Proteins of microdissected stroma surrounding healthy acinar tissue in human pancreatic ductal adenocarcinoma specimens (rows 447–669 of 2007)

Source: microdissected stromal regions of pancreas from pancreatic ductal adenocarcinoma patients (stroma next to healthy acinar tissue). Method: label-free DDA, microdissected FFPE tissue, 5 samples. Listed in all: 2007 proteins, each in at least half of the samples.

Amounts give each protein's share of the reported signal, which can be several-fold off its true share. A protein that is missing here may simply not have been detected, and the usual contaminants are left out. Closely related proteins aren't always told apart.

| Gene | Accession | Description | Amount (ppm) |
| --- | --- | --- | --- |
| KCTD12 | Q96CX2 | BTB/POZ domain-containing protein KCTD12 | 140 |
| ARF3 | P61204 | ADP-ribosylation factor 3 | 140 |
| ATP2A2 | P16615 | Sarcoplasmic/endoplasmic reticulum calcium ATPase 2 | 140 |
| CAVIN1 | Q6NZI2 | Caveolae-associated protein 1 | 140 |
| ALDOC | P09972 | Fructose-bisphosphate aldolase C | 140 |
| RPS13 | P62277 | Small ribosomal subunit protein uS15 | 140 |
| TMEM109 | Q9BVC6 | Voltage-gated monoatomic cation channel TMEM109 | 140 |
| ACLY | P53396 | ATP-citrate synthase | 140 |
| DCTN1 | Q14203 | Dynactin subunit 1 | 140 |
| AMBP | P02760 | Protein AMBP | 130 |
| PCBP1 | Q15365 | Poly(rC)-binding protein 1 | 130 |
| AP1G1 | O43747 | AP-1 complex subunit gamma-1 | 130 |
| MFAP4 | P55083 | Microfibril-associated glycoprotein 4 | 130 |
| SPTB | P11277 | Spectrin beta chain, erythrocytic | 130 |
| CFH | P08603 | Complement factor H | 130 |
| PTGIS | Q16647 | Prostacyclin synthase | 130 |
| NUCB1 | Q02818 | Nucleobindin-1 | 130 |
| PSMA6 | P60900 | Proteasome subunit alpha type-6 | 130 |
| PURA | Q00577 | Transcriptional activator protein Pur-alpha | 130 |
| PKM | P14618 | Pyruvate kinase PKM | 130 |
| RPL30 | P62888 | Large ribosomal subunit protein eL30 | 130 |
| RPS21 | P63220 | Small ribosomal subunit protein eS21 | 130 |
| ATP6V1A | P38606 | V-type proton ATPase catalytic subunit A | 130 |
| C1S | P09871 | Complement C1s subcomponent | 130 |
| HRG | P04196 | Histidine-rich glycoprotein | 130 |
| NIBAN2 | Q96TA1 | Protein Niban 2 | 130 |
| SH3GL1 | Q99961 | Endophilin-A2 | 130 |
| MYLK | Q15746 | Myosin light chain kinase, smooth muscle | 130 |
| ARHGDIB | P52566 | Rho GDP-dissociation inhibitor 2 | 130 |
| ASL | P04424 | Argininosuccinate lyase | 130 |
| PPL | O60437 | Periplakin | 130 |
| DBI | P07108 | Acyl-CoA-binding protein | 130 |
| ELN | P15502 | Elastin | 130 |
| SEC31A | O94979 | Protein transport protein Sec31A | 120 |
| SRC | P12931 | Proto-oncogene tyrosine-protein kinase Src | 120 |
| FSCN1 | Q16658 | Fascin | 120 |
| PSME1 | Q06323 | Proteasome activator complex subunit 1 | 120 |
| RPS8 | P62241 | Small ribosomal subunit protein eS8 | 120 |
| RPS7 | P62081 | Small ribosomal subunit protein eS7 | 120 |
| NDRG1 | Q92597 | Protein NDRG1 | 120 |
| AK3 | Q9UIJ7 | GTP:AMP phosphotransferase AK3, mitochondrial | 120 |
| LGALS7 | P47929 | Galectin-7 | 120 |
| RPL27A | P46776 | Large ribosomal subunit protein uL15 | 120 |
| TUBB4B | P68371 | Tubulin beta-4B chain | 120 |
| CAND1 | Q86VP6 | Cullin-associated NEDD8-dissociated protein 1 | 120 |
| LAMA2 | P24043 | Laminin subunit alpha-2 | 120 |
| LGALS4 | P56470 | Galectin-4 | 120 |
| ARPC1B | O15143 | Actin-related protein 2/3 complex subunit 1B | 120 |
| CNDP2 | Q96KP4 | Cytosolic non-specific dipeptidase | 120 |
| CPA2 | P48052 | Carboxypeptidase A2 | 120 |
| EIF4H | Q15056 | Eukaryotic translation initiation factor 4H | 120 |
| RAB7A | P51149 | Ras-related protein Rab-7a | 120 |
| UGP2 | Q16851 | UTP--glucose-1-phosphate uridylyltransferase | 120 |
| VASP | P50552 | Vasodilator-stimulated phosphoprotein | 120 |
| LMNA | P02545 | Prelamin-A/C | 120 |
| ANXA7 | P20073 | Annexin A7 | 120 |
| ACADVL | P49748 | Very long-chain specific acyl-CoA dehydrogenase, mitochondrial | 120 |
| CPA4 | Q9UI42 | Carboxypeptidase A4 | 120 |
| CRYZ | Q08257 | Quinone oxidoreductase | 120 |
| SARDH | Q9UL12 | Sarcosine dehydrogenase, mitochondrial | 120 |
| RNF213 | Q63HN8 | E3 ubiquitin-protein ligase RNF213 | 110 |
| SERPINA12 | Q8IW75 | Serpin A12 | 110 |
| CLTA | P09496 | Clathrin light chain A | 110 |
| MPO | P05164 | Myeloperoxidase | 110 |
| RARS1 | P54136 | Arginine--tRNA ligase, cytoplasmic | 110 |
| GNG12 | Q9UBI6 | Guanine nucleotide-binding protein G(I)/G(S)/G(O) subunit gamma-12 | 110 |
| HNRNPL | P14866 | Heterogeneous nuclear ribonucleoprotein L | 110 |
| LRPPRC | P42704 | Leucine-rich PPR motif-containing protein, mitochondrial | 110 |
| AP3S1 | Q92572 | AP-3 complex subunit sigma-1 | 110 |
| PITHD1 | Q9GZP4 | PITH domain-containing protein 1 | 110 |
| RPL7A | P62424 | Large ribosomal subunit protein eL8 | 110 |
| SARS1 | P49591 | Serine--tRNA ligase, cytoplasmic | 110 |
| ARPC2 | O15144 | Actin-related protein 2/3 complex subunit 2 | 110 |
| AKR1B1 | P15121 | Aldo-keto reductase family 1 member B1 | 110 |
| RAD23B | P54727 | UV excision repair protein RAD23 homolog B | 110 |
| PLG | P00747 | Plasminogen | 110 |
| CYFIP1 | Q7L576 | Cytoplasmic FMR1-interacting protein 1 | 110 |
| MARCKS | P29966 | Myristoylated alanine-rich C-kinase substrate | 110 |
| XRCC6 | P12956 | X-ray repair cross-complementing protein 6 | 110 |
| RAB5C | P51148 | Ras-related protein Rab-5C | 110 |
| PNP | P00491 | Purine nucleoside phosphorylase | 110 |
| GARS1 | P41250 | Glycine--tRNA ligase | 110 |
| USP5 | P45974 | Ubiquitin carboxyl-terminal hydrolase 5 | 110 |
| GOT2 | P00505 | Aspartate aminotransferase, mitochondrial | 110 |
| ACO1 | P21399 | Cytoplasmic aconitate hydratase | 110 |
| VARS1 | P26640 | Valine--tRNA ligase | 110 |
| CNN1 | P51911 | Calponin-1 | 110 |
| SAFB | Q15424 | Scaffold attachment factor B1 | 110 |
| CTNND1 | O60716 | Catenin delta-1 | 110 |
| COL21A1 | Q96P44 | Collagen alpha-1(XXI) chain | 110 |
| CLTB | P09497 | Clathrin light chain B | 110 |
| PSME2 | Q9UL46 | Proteasome activator complex subunit 2 | 110 |
| ADD1 | P35611 | Alpha-adducin | 110 |
| GGCT | O75223 | Gamma-glutamylcyclotransferase | 110 |
| VDAC2 | P45880 | Non-selective voltage-gated ion channel VDAC2 | 110 |
| KARS1 | Q15046 | Lysine--tRNA ligase | 110 |
| PTMS | P20962 | Parathymosin | 100 |
| CA2 | P00918 | Carbonic anhydrase 2 | 100 |
| TCP1 | P17987 | T-complex protein 1 subunit alpha | 100 |
| SERBP1 | Q8NC51 | SERPINE1 mRNA-binding protein 1 | 100 |
| GNAI2 | P04899 | Guanine nucleotide-binding protein G(i) subunit alpha-2 | 100 |
| CAPZA2 | P47755 | F-actin-capping protein subunit alpha-2 | 100 |
| RPL4 | P36578 | Large ribosomal subunit protein uL4 | 100 |
| TXN | P10599 | Thioredoxin | 100 |
| ARPC4 | P59998 | Actin-related protein 2/3 complex subunit 4 | 100 |
| GSTO1 | P78417 | Glutathione S-transferase omega-1 | 100 |
| CTSS | P25774 | Cathepsin S | 100 |
| ATAD3A | Q9NVI7 | ATPase family AAA domain-containing protein 3A | 100 |
| PSMA7 | O14818 | Proteasome subunit alpha type-7 | 100 |
| BCAP31 | P51572 | B-cell receptor-associated protein 31 | 100 |
| ITGB5 | P18084 | Integrin beta-5 | 100 |
| TMEM43 | Q9BTV4 | Transmembrane protein 43 | 100 |
| LMAN1 | P49257 | Protein ERGIC-53 | 100 |
| ADAR | P55265 | Double-stranded RNA-specific adenosine deaminase | 100 |
| GLIPR2 | Q9H4G4 | Golgi-associated plant pathogenesis-related protein 1 | 99 |
| RPS20 | P60866 | Small ribosomal subunit protein uS10 | 99 |
| CTSZ | Q9UBR2 | Cathepsin Z | 99 |
| RALY | Q9UKM9 | RNA-binding protein Raly | 99 |
| EFHD2 | Q96C19 | EF-hand domain-containing protein D2 | 99 |
| STMN1 | P16949 | Stathmin | 98 |
| LAMA5 | O15230 | Laminin subunit alpha-5 | 97 |
| HSPB6 | O14558 | Heat shock protein beta-6 | 97 |
| RPS11 | P62280 | Small ribosomal subunit protein uS17 | 97 |
| CDC42 | P60953 | Cell division control protein 42 homolog | 96 |
| RNH1 | P13489 | Ribonuclease inhibitor | 96 |
| PSMB2 | P49721 | Proteasome subunit beta type-2 | 95 |
| HNRNPH3 | P31942 | Heterogeneous nuclear ribonucleoprotein H3 | 95 |
| EHD2 | Q9NZN4 | EH domain-containing protein 2 | 95 |
| NAPA | P54920 | Alpha-soluble NSF attachment protein | 94 |
| CRIP1 | P50238 | Cysteine-rich protein 1 | 94 |
| DHX15 | O43143 | ATP-dependent RNA helicase DHX15 | 94 |
| SORBS1 | Q9BX66 | Sorbin and SH3 domain-containing protein 1 | 94 |
| PSMD1 | Q99460 | 26S proteasome non-ATPase regulatory subunit 1 | 93 |
| APEX1 | P27695 | DNA repair nuclease/redox regulator APEX1 | 93 |
| ECI1 | P42126 | Enoyl-CoA delta isomerase 1, mitochondrial | 93 |
| MX1 | P20591 | Interferon-induced GTP-binding protein Mx1 | 93 |
| AGRN | O00468 | Agrin | 93 |
| CYBRD1 | Q53TN4 | Plasma membrane ascorbate-dependent reductase CYBRD1 | 92 |
| CCT5 | P48643 | T-complex protein 1 subunit epsilon | 92 |
| CPA3 | P15088 | Mast cell carboxypeptidase A | 92 |
| SRSF1 | Q07955 | Serine/arginine-rich splicing factor 1 | 91 |
| PTBP1 | P26599 | Polypyrimidine tract-binding protein 1 | 91 |
| MTAP | Q13126 | S-methyl-5'-thioadenosine phosphorylase | 90 |
| RPN2 | P04844 | Dolichyl-diphosphooligosaccharide--protein glycosyltransferase subunit 2 | 90 |
| AP2A1 | O95782 | AP-2 complex subunit alpha-1 | 90 |
| CTRC | Q99895 | Chymotrypsin-C | 90 |
| TNXB | P22105 | Tenascin-X | 90 |
| PTGFRN | Q9P2B2 | Prostaglandin F2 receptor negative regulator | 90 |
| PFKL | P17858 | ATP-dependent 6-phosphofructokinase, liver type | 89 |
| CORO1C | Q9ULV4 | Coronin-1C | 89 |
| H2BC20P | Q6DN03 | Putative histone H2B type 2-C | 89 |
| XPNPEP1 | Q9NQW7 | Xaa-Pro aminopeptidase 1 | 87 |
| SNX6 | Q9UNH7 | Sorting nexin-6 | 87 |
| PABPC1 | P11940 | Polyadenylate-binding protein 1 | 87 |
| MYDGF | Q969H8 | Myeloid-derived growth factor | 87 |
| VPS35 | Q96QK1 | Vacuolar protein sorting-associated protein 35 | 87 |
| ANP32A | P39687 | Acidic leucine-rich nuclear phosphoprotein 32 family member A | 86 |
| RPL23 | P62829 | Large ribosomal subunit protein uL14 | 86 |
| DDX1 | Q92499 | ATP-dependent RNA helicase DDX1 | 86 |
| GGH | Q92820 | Gamma-glutamyl hydrolase | 85 |
| H2AZ1 | P0C0S5 | Histone H2A.Z | 85 |
| LPP | Q93052 | Lipoma-preferred partner | 85 |
| IQGAP2 | Q13576 | Ras GTPase-activating-like protein IQGAP2 | 85 |
| SH3BGRL | O75368 | Adapter SH3BGRL | 84 |
| PDLIM1 | O00151 | PDZ and LIM domain protein 1 | 84 |
| PSMB6 | P28072 | Proteasome subunit beta type-6 | 84 |
| SRI | P30626 | Sorcin | 84 |
| NIBAN1 | Q9BZQ8 | Protein Niban 1 | 84 |
| APRT | P07741 | Adenine phosphoribosyltransferase | 84 |
| VAMP3 | Q15836 | Vesicle-associated membrane protein 3 | 84 |
| YBX1 | P67809 | Y-box-binding protein 1 | 84 |
| ETFA | P13804 | Electron transfer flavoprotein subunit alpha, mitochondrial | 83 |
| PRDX5 | P30044 | Peroxiredoxin-5, mitochondrial | 83 |
| IARS1 | P41252 | Isoleucine--tRNA ligase, cytoplasmic | 83 |
| GSS | P48637 | Glutathione synthetase | 82 |
| ETFB | P38117 | Electron transfer flavoprotein subunit beta | 82 |
| DES | P17661 | Desmin | 82 |
| PPP1R12A | O14974 | Protein phosphatase 1 regulatory subunit 12A | 82 |
| ANXA3 | P12429 | Annexin A3 | 82 |
| MAPRE1 | Q15691 | Microtubule-associated protein RP/EB family member 1 | 82 |
| ABAT | P80404 | 4-aminobutyrate aminotransferase, mitochondrial | 81 |
| PSMA4 | P25789 | Proteasome subunit alpha type-4 | 81 |
| STT3A | P46977 | Dolichyl-diphosphooligosaccharide--protein glycosyltransferase subunit STT3A | 81 |
| CORO1B | Q9BR76 | Coronin-1B | 80 |
| APOD | P05090 | Apolipoprotein D | 80 |
| ABHD14B | Q96IU4 | Putative protein-lysine deacylase ABHD14B | 79 |
| EIF4A1 | P60842 | Eukaryotic initiation factor 4A-I | 79 |
| RPS10 | P46783 | Small ribosomal subunit protein eS10 | 79 |
| RBM14 | Q96PK6 | RNA-binding protein 14 | 79 |
| BASP1 | P80723 | Brain acid soluble protein 1 | 79 |
| EIF3C | Q99613 | Eukaryotic translation initiation factor 3 subunit C | 79 |
| ECM1 | Q16610 | Extracellular matrix protein 1 | 78 |
| RPS28 | P62857 | Small ribosomal subunit protein eS28 | 78 |
| RPL17 | P18621 | Large ribosomal subunit protein uL22 | 78 |
| PSMA2 | P25787 | Proteasome subunit alpha type-2 | 78 |
| PDCD6 | O75340 | Programmed cell death protein 6 | 77 |
| POTEKP | Q9BYX7 | Putative beta-actin-like protein 3 | 77 |
| MT-CO2 | P00403 | Cytochrome c oxidase subunit 2 | 77 |
| PYGB | P11216 | Glycogen phosphorylase, brain form | 77 |
| ILF3 | Q12906 | Interleukin enhancer-binding factor 3 | 76 |
| PDLIM4 | P50479 | PDZ and LIM domain protein 4 | 76 |
| ECH1 | Q13011 | Delta(3,5)-Delta(2,4)-dienoyl-CoA isomerase, mitochondrial | 76 |
| EIF4A3 | P38919 | Eukaryotic initiation factor 4A-III | 76 |
| SEPTIN8 | Q92599 | Septin-8 | 76 |
| FHL3 | Q13643 | Four and a half LIM domains protein 3 | 75 |
| TTR | P02766 | Transthyretin | 75 |
| HEXB | P07686 | Beta-hexosaminidase subunit beta | 75 |
| RCN3 | Q96D15 | Reticulocalbin-3 | 75 |
| TBCB | Q99426 | Tubulin-folding cofactor B | 75 |
| TARS1 | P26639 | Threonine--tRNA ligase 1, cytoplasmic | 74 |
| HMGB1 | P09429 | High mobility group protein B1 | 74 |
| TNC | P24821 | Tenascin | 74 |
| C1QC | P02747 | Complement C1q subcomponent subunit C | 74 |
| LXN | Q9BS40 | Latexin | 74 |
| DDX17 | Q92841 | Probable ATP-dependent RNA helicase DDX17 | 74 |
| ACTA2 | P62736 | Actin, aortic smooth muscle | 73 |
| TRAP1 | Q12931 | Heat shock protein 75 kDa, mitochondrial | 73 |
| PDXK | O00764 | Pyridoxal kinase | 73 |
| SCARB2 | Q14108 | Lysosome membrane protein 2 | 73 |
| HSD17B12 | Q53GQ0 | Very-long-chain 3-oxoacyl-CoA reductase | 73 |
| EPX | P11678 | Eosinophil peroxidase | 73 |
| CTSB | P07858 | Cathepsin B | 73 |
| UGGT1 | Q9NYU2 | UDP-glucose:glycoprotein glucosyltransferase 1 | 73 |